A0A287XXN6 – HATPase_c domain-containing protein, Hordeum vulgare

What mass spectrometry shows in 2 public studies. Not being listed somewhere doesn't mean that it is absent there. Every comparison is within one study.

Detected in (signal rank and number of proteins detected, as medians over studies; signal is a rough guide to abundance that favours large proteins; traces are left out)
- root [rank 53 of 1900 (1 study)]
- shoot [rank 54 of 1800 (1 study)]
- root tip [rank 170 of 3900 (1 study)]

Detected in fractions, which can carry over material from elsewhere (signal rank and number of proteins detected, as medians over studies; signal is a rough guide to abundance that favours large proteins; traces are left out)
- root tip, chromosome-depleted fraction [rank 140 of 4200 (1 study)]
- root tip, chromosomes [rank 160 of 3400 (1 study)]